## BABAM2, brain and reproductive organ-expressed (TNFRSF1A modulator), Equus caballus

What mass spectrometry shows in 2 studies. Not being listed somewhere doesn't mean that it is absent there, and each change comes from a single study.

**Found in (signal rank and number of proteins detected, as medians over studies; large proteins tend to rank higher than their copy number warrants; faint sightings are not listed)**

- right atrium | no. 2800 of 4800 (1 study)
- left atrium | no. 2800 of 4500 (1 study)
- right ventricle | no. 2800 of 4600 (1 study)
- left ventricle | no. 2900 of 4500 (1 study)
- common digital extensor tendon | no. 2700 of 3800 (1 study)
- superficial digital flexor tendon | no. 3100 of 4600 (1 study)